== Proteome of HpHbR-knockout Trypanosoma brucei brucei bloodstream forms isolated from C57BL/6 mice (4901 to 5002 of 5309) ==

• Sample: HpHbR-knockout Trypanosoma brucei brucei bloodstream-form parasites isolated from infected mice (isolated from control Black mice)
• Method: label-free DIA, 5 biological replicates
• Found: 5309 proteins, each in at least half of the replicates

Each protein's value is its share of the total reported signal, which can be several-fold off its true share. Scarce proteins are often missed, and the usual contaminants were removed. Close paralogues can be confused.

{"Rank": 4901, "Gene": "Tb927.11.15710", "Protein id": "Tb927.11.15710:mRNA-p1", "Name": "mediator of rna polymerase ii transcription subunit 1", "Organism": "", "Abundance (ppm)": 3.5}
{"Rank": 4902, "Gene": "Tb927.5.4040", "Protein id": "Tb927.5.4040:mRNA-p1", "Name": "Mitochondrial SSU ribosomal protein, putative", "Organism": "", "Abundance (ppm)": 3.4}
{"Rank": 4903, "Gene": "Tb927.4.4460", "Protein id": "Tb927.4.4460:mRNA-p1", "Name": "adenylyl cyclase", "Organism": "", "Abundance (ppm)": 3.4}
{"Rank": 4904, "Gene": "Tb11.v5.0339", "Protein id": "Tb11.v5.0339.1-p1", "Name": "hypothetical protein, conserved", "Organism": "", "Abundance (ppm)": 3.4}
{"Rank": 4905, "Gene": "Tb927.4.1530", "Protein id": "Tb927.4.1530:mRNA-p1", "Name": "hypothetical protein, conserved", "Organism": "", "Abundance (ppm)": 3.4}
{"Rank": 4906, "Gene": "Tb927.10.890", "Protein id": "Tb927.10.890:mRNA-p1", "Name": "kinesin, putative", "Organism": "", "Abundance (ppm)": 3.4}
{"Rank": 4907, "Gene": "Tb11.v5.0384", "Protein id": "Tb927.1.1130", "Name": "glycerol-3-phosphate dehydrogenase (FAD-dependent),putative", "Organism": "Trypanosoma brucei", "Abundance (ppm)": 3.4}
{"Rank": 4908, "Gene": "Tb927.10.8380", "Protein id": "Tb927.10.8380:mRNA-p1", "Name": "hypothetical protein, conserved", "Organism": "", "Abundance (ppm)": 3.4}
{"Rank": 4909, "Gene": "Tb927.7.2050", "Protein id": "Tb927.7.2050:mRNA-p1", "Name": "R3H domain containing protein, putative", "Organism": "", "Abundance (ppm)": 3.4}
{"Rank": 4910, "Gene": "Tb927.10.13070", "Protein id": "Tb927.10.13070:mRNA-p1", "Name": "hypothetical protein, conserved", "Organism": "", "Abundance (ppm)": 3.4}
{"Rank": 4911, "Gene": "Tb927.8.3720", "Protein id": "Tb927.8.3720:mRNA-p1", "Name": "SUMO-interacting motif-containing protein", "Organism": "", "Abundance (ppm)": 3.4}
{"Rank": 4912, "Gene": "Inhca", "Protein id": "Q9DBD0", "Name": "Inhibitor of carbonic anhydrase", "Organism": "Mus musculus", "Abundance (ppm)": 3.4}
{"Rank": 4913, "Gene": "Tb927.10.12620", "Protein id": "Tb927.10.12620:mRNA-p1", "Name": "Protein of unknown function (DUF3648), putative", "Organism": "", "Abundance (ppm)": 3.4}
{"Rank": 4914, "Gene": "Tb927.11.13150", "Protein id": "Tb927.11.13150:mRNA-p1", "Name": "UEV domain/Zinc finger, C3HC4 type (RING finger), putative", "Organism": "", "Abundance (ppm)": 3.4}
{"Rank": 4915, "Gene": "Tb927.5.1650", "Protein id": "Tb927.5.1650:mRNA-p1", "Name": "CMGC/DYRK protein kinase, putative", "Organism": "", "Abundance (ppm)": 3.4}
{"Rank": 4916, "Gene": "Tb927.3.2060", "Protein id": "Tb927.3.2060:mRNA-p1", "Name": "STE20-like serine/threonine-protein kinase, putative", "Organism": "", "Abundance (ppm)": 3.4}
{"Rank": 4917, "Gene": "Tb927.8.5590", "Protein id": "Tb927.8.5590:mRNA-p1", "Name": "SH3-binding, glutamic acid-rich protein, putative", "Organism": "", "Abundance (ppm)": 3.4}
{"Rank": 4918, "Gene": "Tb927.9.1360", "Protein id": "Tb927.9.1360:mRNA-p1", "Name": "hypothetical protein, conserved", "Organism": "", "Abundance (ppm)": 3.4}
{"Rank": 4919, "Gene": "PSMB2", "Protein id": "Q5E9K0", "Name": "Proteasome subunit beta type-2", "Organism": "Mus musculus", "Abundance (ppm)": 3.4}
{"Rank": 4920, "Gene": "Tb927.11.6890", "Protein id": "Tb927.11.6890:mRNA-p1", "Name": "DNA repair and recombination helicase protein PIF1", "Organism": "", "Abundance (ppm)": 3.4}
{"Rank": 4921, "Gene": "Tb927.1.1100", "Protein id": "Tb927.1.1100", "Name": "Basal body protein", "Organism": "Trypanosoma brucei", "Abundance (ppm)": 3.4}
{"Rank": 4922, "Gene": "Tb927.7.1070", "Protein id": "Tb927.7.1070:mRNA-p1", "Name": "", "Organism": "", "Abundance (ppm)": 3.4}
{"Rank": 4923, "Gene": "Tb927.3.5160", "Protein id": "Tb927.3.5160:mRNA-p1", "Name": "Basal body protein", "Organism": "", "Abundance (ppm)": 3.4}
{"Rank": 4924, "Gene": "Tb927.11.12190", "Protein id": "Tb927.11.12190:mRNA-p1", "Name": "FHA domain containing protein, putative", "Organism": "", "Abundance (ppm)": 3.4}
{"Rank": 4925, "Gene": "Tb927.10.2690", "Protein id": "Tb927.10.2690:mRNA-p1", "Name": "Trafficking protein Mon1, putative", "Organism": "", "Abundance (ppm)": 3.4}
{"Rank": 4926, "Gene": "Tb927.9.2910", "Protein id": "Tb927.9.2910:mRNA-p1", "Name": "histone acetyltransferase subunit NuA4, putative", "Organism": "", "Abundance (ppm)": 3.4}
{"Rank": 4927, "Gene": "Tb927.8.5810", "Protein id": "Tb927.8.5810:mRNA-p1", "Name": "mitochondrial carrier protein", "Organism": "", "Abundance (ppm)": 3.3}
{"Rank": 4928, "Gene": "Tb927.11.6280", "Protein id": "Tb927.11.6280:mRNA-p1", "Name": "pyruvate phosphate dikinase", "Organism": "", "Abundance (ppm)": 3.3}
{"Rank": 4929, "Gene": "Tb927.9.13150", "Protein id": "Tb927.9.13150:mRNA-p1", "Name": "TFIIF-stimulated CTD phosphatase, putative", "Organism": "", "Abundance (ppm)": 3.3}
{"Rank": 4930, "Gene": "Tb927.8.6600", "Protein id": "Tb927.8.6600:mRNA-p1", "Name": "Glutathione S-transferase, C-terminal domain containing protein, putative", "Organism": "", "Abundance (ppm)": 3.3}
{"Rank": 4931, "Gene": "Tb11.v5.0960", "Protein id": "Tb11.v5.0960.1-p1", "Name": "tRNA-dihydrouridine synthase 4, putative", "Organism": "", "Abundance (ppm)": 3.3}
{"Rank": 4932, "Gene": "Tb927.5.1490", "Protein id": "Tb927.5.1490:mRNA-p1", "Name": "Eukaryotic translation initiation factor 4 gamma 1", "Organism": "", "Abundance (ppm)": 3.3}
{"Rank": 4933, "Gene": "Tb927.11.10460", "Protein id": "Tb927.11.10460:mRNA-p1", "Name": "dna replication complex gins protein psf2", "Organism": "", "Abundance (ppm)": 3.3}
{"Rank": 4934, "Gene": "Tb927.11.6450", "Protein id": "Tb927.11.6450:mRNA-p1", "Name": "Serine incorporator (Serinc), putative", "Organism": "", "Abundance (ppm)": 3.3}
{"Rank": 4935, "Gene": "Tb927.8.7760", "Protein id": "Tb927.8.7760:mRNA-p1", "Name": "hypothetical protein, conserved", "Organism": "", "Abundance (ppm)": 3.3}
{"Rank": 4936, "Gene": "Tb927.11.13950", "Protein id": "Tb927.11.13950:mRNA-p1", "Name": "Mut7-C RNAse domain containing protein, putative", "Organism": "", "Abundance (ppm)": 3.3}
{"Rank": 4937, "Gene": "Tb927.8.5110", "Protein id": "Tb927.8.5110:mRNA-p1", "Name": "hypothetical protein, conserved", "Organism": "", "Abundance (ppm)": 3.2}
{"Rank": 4938, "Gene": "Tb927.6.900", "Protein id": "Tb927.6.900:mRNA-p1", "Name": "Substrate of Polo-like kinase in the basal body 1", "Organism": "", "Abundance (ppm)": 3.2}
{"Rank": 4939, "Gene": "Tb927.10.7000", "Protein id": "Tb927.10.7000:mRNA-p1", "Name": "hypothetical protein, conserved", "Organism": "", "Abundance (ppm)": 3.2}
{"Rank": 4940, "Gene": "Tb927.3.900", "Protein id": "Tb927.3.900:mRNA-p1", "Name": "PUB domain containing protein, putative", "Organism": "", "Abundance (ppm)": 3.2}
{"Rank": 4941, "Gene": "Tb927.8.4830", "Protein id": "Tb927.8.4830:mRNA-p1", "Name": "u1 small nuclear ribonucleoprotein 70 kDa", "Organism": "", "Abundance (ppm)": 3.2}
{"Rank": 4942, "Gene": "Tb927.9.2310", "Protein id": "Tb927.9.2310:mRNA-p1", "Name": "zinc finger protein, FYVE/PHD-type, putative", "Organism": "", "Abundance (ppm)": 3.2}
{"Rank": 4943, "Gene": "Tb927.1.420", "Protein id": "Tb927.1.420", "Name": "retrotransposon hot spot protein 5 (RHS5), putative", "Organism": "Trypanosoma brucei", "Abundance (ppm)": 3.2}
{"Rank": 4944, "Gene": "Tb927.1.4520", "Protein id": "Tb927.1.4520", "Name": "Zinc finger, C3HC4 type (RING finger), putative", "Organism": "Trypanosoma brucei", "Abundance (ppm)": 3.2}
{"Rank": 4945, "Gene": "Tb927.10.9390", "Protein id": "Tb927.10.9390:mRNA-p1", "Name": "Macrocin-O-methyltransferase (TylF), putative", "Organism": "", "Abundance (ppm)": 3.2}
{"Rank": 4946, "Gene": "Tb927.10.10800", "Protein id": "Tb927.10.10800:mRNA-p1", "Name": "palmitoyl acyltransferase 2, putative", "Organism": "", "Abundance (ppm)": 3.2}
{"Rank": 4947, "Gene": "Tb927.8.1370", "Protein id": "Tb927.8.1370:mRNA-p1", "Name": "hypothetical protein, conserved", "Organism": "", "Abundance (ppm)": 3.2}
{"Rank": 4948, "Gene": "Tb927.9.10820", "Protein id": "Tb927.9.10820:mRNA-p1", "Name": "hypothetical protein, conserved", "Organism": "", "Abundance (ppm)": 3.2}
{"Rank": 4949, "Gene": "Tb927.2.4400", "Protein id": "Tb927.2.4400:mRNA-p1", "Name": "SSU ribosomal protein, mitochondrial, putative", "Organism": "", "Abundance (ppm)": 3.2}
{"Rank": 4950, "Gene": "Tb927.6.2670", "Protein id": "Tb927.6.2670:mRNA-p1", "Name": "Nudix hydrolase 4", "Organism": "", "Abundance (ppm)": 3.2}
{"Rank": 4951, "Gene": "Tb927.9.12750", "Protein id": "Tb927.9.12750:mRNA-p1", "Name": "tetratricopeptide repeat, putative", "Organism": "", "Abundance (ppm)": 3.2}
{"Rank": 4952, "Gene": "Tb927.11.1220", "Protein id": "Tb927.11.1220:mRNA-p1", "Name": "hypothetical protein, conserved", "Organism": "", "Abundance (ppm)": 3.2}
{"Rank": 4953, "Gene": "Tb927.3.1320", "Protein id": "Tb927.3.1320:mRNA-p1", "Name": "hypothetical protein, conserved", "Organism": "", "Abundance (ppm)": 3.2}
{"Rank": 4954, "Gene": "Tb927.4.2860", "Protein id": "Tb927.4.2860:mRNA-p1", "Name": "Vacuolar protein sorting associated protein 22, putative", "Organism": "", "Abundance (ppm)": 3.2}
{"Rank": 4955, "Gene": "Tb927.9.4630", "Protein id": "Tb927.9.4630:mRNA-p1", "Name": "hypothetical protein, conserved", "Organism": "", "Abundance (ppm)": 3.2}
{"Rank": 4956, "Gene": "Tb927.5.2610", "Protein id": "Tb927.5.2610:mRNA-p1", "Name": "hypothetical protein, conserved", "Organism": "", "Abundance (ppm)": 3.2}
{"Rank": 4957, "Gene": "Tb927.10.900", "Protein id": "Tb927.10.900:mRNA-p1", "Name": "hypothetical protein, conserved", "Organism": "", "Abundance (ppm)": 3.2}
{"Rank": 4958, "Gene": "Tb927.5.3150", "Protein id": "Tb927.5.3150:mRNA-p1", "Name": "protein kinase , putative", "Organism": "", "Abundance (ppm)": 3.1}
{"Rank": 4959, "Gene": "Tb927.6.4560", "Protein id": "Tb927.6.4560:mRNA-p1", "Name": "Mitochondrial SSU ribosomal protein, putative", "Organism": "", "Abundance (ppm)": 3.1}
{"Rank": 4960, "Gene": "Tb927.11.12390", "Protein id": "Tb927.11.12390:mRNA-p1", "Name": "hypothetical protein, conserved", "Organism": "", "Abundance (ppm)": 3.1}
{"Rank": 4961, "Gene": "Tb927.3.2690", "Protein id": "Tb927.3.2690:mRNA-p1", "Name": "AGC/RSK family serine/threonine kinase, putative", "Organism": "", "Abundance (ppm)": 3.1}
{"Rank": 4962, "Gene": "Tb927.9.3390", "Protein id": "Tb927.9.3390:mRNA-p1", "Name": "Calmodulin-binding, putative", "Organism": "", "Abundance (ppm)": 3.1}
{"Rank": 4963, "Gene": "Tb927.10.4550", "Protein id": "Tb927.10.4550:mRNA-p1", "Name": "hypothetical protein, conserved", "Organism": "", "Abundance (ppm)": 3.1}
{"Rank": 4964, "Gene": "Tb927.9.8330", "Protein id": "Tb927.9.8330:mRNA-p1", "Name": "Flagellum attachment zone protein 39", "Organism": "", "Abundance (ppm)": 3.1}
{"Rank": 4965, "Gene": "Tb927.11.2760", "Protein id": "Tb927.11.2760:mRNA-p1", "Name": "hypothetical protein, conserved", "Organism": "", "Abundance (ppm)": 3.1}
{"Rank": 4966, "Gene": "Tb927.3.5240", "Protein id": "Tb927.3.5240:mRNA-p1", "Name": "kinetoplast ribosomal PPR-repeat containing protein 8", "Organism": "", "Abundance (ppm)": 3.1}
{"Rank": 4967, "Gene": "Tb927.9.15010", "Protein id": "Tb927.9.15010:mRNA-p1", "Name": "NADH dehydrogenase (ubiquinone) 1 beta subcomplex subunit, putative", "Organism": "", "Abundance (ppm)": 3.1}
{"Rank": 4968, "Gene": "Tb927.8.2110", "Protein id": "Tb927.8.2110:mRNA-p1", "Name": "Alpha/beta hydrolase family, putative", "Organism": "", "Abundance (ppm)": 3.1}
{"Rank": 4969, "Gene": "Tb927.10.1770", "Protein id": "Tb927.10.1770:mRNA-p1", "Name": "hypothetical protein", "Organism": "", "Abundance (ppm)": 3.1}
{"Rank": 4970, "Gene": "Tb927.10.9060", "Protein id": "Tb927.10.9060:mRNA-p1", "Name": "hypothetical protein, conserved", "Organism": "", "Abundance (ppm)": 3.1}
{"Rank": 4971, "Gene": "Tb927.3.890", "Protein id": "Tb927.3.890:mRNA-p1", "Name": "hypothetical protein, conserved", "Organism": "", "Abundance (ppm)": 3.1}
{"Rank": 4972, "Gene": "Tb927.5.3290", "Protein id": "Tb927.5.3290:mRNA-p1", "Name": "Protein of unknown function, putative", "Organism": "", "Abundance (ppm)": 3.1}
{"Rank": 4973, "Gene": "Tb927.6.3560", "Protein id": "Tb927.6.3560:mRNA-p1", "Name": "hypothetical protein, conserved", "Organism": "", "Abundance (ppm)": 3.1}
{"Rank": 4974, "Gene": "Tb927.7.5520", "Protein id": "Tb927.7.5520:mRNA-p1", "Name": "peptidyl-tRNA hydrolase, putative", "Organism": "", "Abundance (ppm)": 3.1}
{"Rank": 4975, "Gene": "Tb927.11.13800", "Protein id": "Tb927.11.13800:mRNA-p1", "Name": "hypothetical protein, conserved", "Organism": "", "Abundance (ppm)": 3.1}
{"Rank": 4976, "Gene": "Selenop", "Protein id": "P70274", "Name": "Selenoprotein P", "Organism": "Mus musculus", "Abundance (ppm)": 3.1}
{"Rank": 4977, "Gene": "Tb927.1.1690", "Protein id": "Tb927.1.1690:mRNA-p1", "Name": "RNA-editing nuclease 1", "Organism": "", "Abundance (ppm)": 3}
{"Rank": 4978, "Gene": "Tb927.11.8720", "Protein id": "Tb927.11.8720:mRNA-p1", "Name": "Leishmanolysin-like peptidase, putative", "Organism": "", "Abundance (ppm)": 3}
{"Rank": 4979, "Gene": "Tb927.11.14040", "Protein id": "Tb927.11.14040:mRNA-p1", "Name": "RIC1, putative", "Organism": "", "Abundance (ppm)": 3}
{"Rank": 4980, "Gene": "Tb927.10.8570", "Protein id": "Tb927.10.8570:mRNA-p1", "Name": "hypothetical protein, conserved", "Organism": "", "Abundance (ppm)": 3}
{"Rank": 4981, "Gene": "Tb927.3.3530", "Protein id": "Tb927.3.3530:mRNA-p1", "Name": "hypothetical protein, conserved", "Organism": "", "Abundance (ppm)": 3}
{"Rank": 4982, "Gene": "Tb927.8.4920", "Protein id": "Tb927.8.4920:mRNA-p1", "Name": "hypothetical protein, conserved", "Organism": "", "Abundance (ppm)": 3}
{"Rank": 4983, "Gene": "Tb927.9.1790", "Protein id": "Tb927.9.1790:mRNA-p1", "Name": "hypothetical protein, conserved", "Organism": "", "Abundance (ppm)": 3}
{"Rank": 4984, "Gene": "Tb11.v5.0446", "Protein id": "Tb11.v5.0446.1-p1", "Name": "hypothetical protein, conserved", "Organism": "", "Abundance (ppm)": 3}
{"Rank": 4985, "Gene": "Tb927.11.4840", "Protein id": "Tb927.11.4840:mRNA-p1", "Name": "hypothetical protein, conserved", "Organism": "", "Abundance (ppm)": 3}
{"Rank": 4986, "Gene": "Tb927.7.5710", "Protein id": "Tb927.7.5710:mRNA-p1", "Name": "hypothetical protein, conserved", "Organism": "", "Abundance (ppm)": 3}
{"Rank": 4987, "Gene": "Tb927.6.1450", "Protein id": "Tb927.6.1450:mRNA-p1", "Name": "hypothetical protein, conserved", "Organism": "", "Abundance (ppm)": 3}
{"Rank": 4988, "Gene": "Tb927.11.870", "Protein id": "Tb927.11.870:mRNA-p1", "Name": "mitochondrial ribosomal protein l23", "Organism": "", "Abundance (ppm)": 2.9}
{"Rank": 4989, "Gene": "Tb927.4.1070", "Protein id": "Tb927.4.1070:mRNA-p1", "Name": "Mitochondrial ribosomal protein L13", "Organism": "", "Abundance (ppm)": 2.9}
{"Rank": 4990, "Gene": "Tb927.11.9600", "Protein id": "Tb927.11.9600:mRNA-p1", "Name": "hypothetical protein, conserved", "Organism": "", "Abundance (ppm)": 2.9}
{"Rank": 4991, "Gene": "Tb927.11.3990", "Protein id": "Tb927.11.3990:mRNA-p1", "Name": "hypothetical protein, conserved", "Organism": "", "Abundance (ppm)": 2.9}
{"Rank": 4992, "Gene": "Tb927.7.4120", "Protein id": "Tb927.7.4120:mRNA-p1", "Name": "hypothetical protein, conserved", "Organism": "", "Abundance (ppm)": 2.9}
{"Rank": 4993, "Gene": "Tb927.10.15410", "Protein id": "Tb927.10.15410:mRNA-p1", "Name": "glycosomal malate dehydrogenase", "Organism": "", "Abundance (ppm)": 2.9}
{"Rank": 4994, "Gene": "Tb927.11.1030", "Protein id": "Tb927.11.1030:mRNA-p1", "Name": "kinetoplastid kinetochore protein 7", "Organism": "", "Abundance (ppm)": 2.9}
{"Rank": 4995, "Gene": "Tb927.11.3705", "Protein id": "Tb927.11.3705:mRNA-p1", "Name": "DNA-directed RNA polymerases I, II, and III subunit RPABC5, putative", "Organism": "", "Abundance (ppm)": 2.9}
{"Rank": 4996, "Gene": "Tb927.7.6410", "Protein id": "Tb927.7.6410:mRNA-p1", "Name": "hypothetical protein, conserved", "Organism": "", "Abundance (ppm)": 2.9}
{"Rank": 4997, "Gene": "Tb927.1.4380", "Protein id": "Tb927.1.4380", "Name": "Putative integral membrane protein conserved region (DUF2404), putative", "Organism": "Trypanosoma brucei", "Abundance (ppm)": 2.9}
{"Rank": 4998, "Gene": "Tb927.5.1840", "Protein id": "Tb927.5.1840:mRNA-p1", "Name": "hypothetical protein, conserved", "Organism": "", "Abundance (ppm)": 2.9}
{"Rank": 4999, "Gene": "Tb927.8.6480", "Protein id": "Tb927.8.6480", "Name": "folate-binding protein YgfZ, putative", "Organism": "Trypanosoma brucei", "Abundance (ppm)": 2.9}
{"Rank": 5000, "Gene": "Tb927.10.15610", "Protein id": "Tb927.10.15610:mRNA-p1", "Name": "zinc finger protein, putative", "Organism": "", "Abundance (ppm)": 2.9}
{"Rank": 5001, "Gene": "Tb927.8.6940", "Protein id": "Tb927.8.6940:mRNA-p1", "Name": "WD40 repeat-containing protein", "Organism": "", "Abundance (ppm)": 2.9}
{"Rank": 5002, "Gene": "Tb927.10.2920", "Protein id": "Tb927.10.2920:mRNA-p1", "Name": "SUMO-interacting motif-containing protein", "Organism": "", "Abundance (ppm)": 2.9}